# ndrg1a (N-myc downstream regulated gene 1 protein, ndrg1), Danio rerio

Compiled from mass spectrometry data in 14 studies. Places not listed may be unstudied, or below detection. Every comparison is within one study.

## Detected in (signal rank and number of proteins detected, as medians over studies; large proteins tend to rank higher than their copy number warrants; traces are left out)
  eye | rank 210 of 1700 (2 studies, 200 to 220)
  endothelial cells | rank 390 of 2000 (1 study)
  liver | rank 500 of 3000 (2 studies, 390 to 620)
  sperm | rank 760 of 4700 (1 study)
  larval trunk | rank 900 of 5700 (1 study)
  embryo | rank 770 of 2700 (2 studies, 690 to 840)
  gastrointestinal tract | rank 760 of 1700 (1 study)
  ventricle | rank 1900 of 5000 (1 study)
  atrium | rank 3000 of 5300 (1 study)
  PAC2 cells | rank 3600 of 6400 (1 study)

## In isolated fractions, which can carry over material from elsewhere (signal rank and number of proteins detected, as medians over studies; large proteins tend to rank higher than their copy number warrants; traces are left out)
  retina photoreceptors, outer segments | rank 150 of 1000 (1 study)
  skeletal muscle, mitochondria | rank 180 of 1100 (1 study)

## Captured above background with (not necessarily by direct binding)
  BONCAT (DBCO-agarose click) pull-downs from whole zebrafish larvae | AHA-labeled (4 mM, 48 h) vs unlabeled control | 5x (n=3)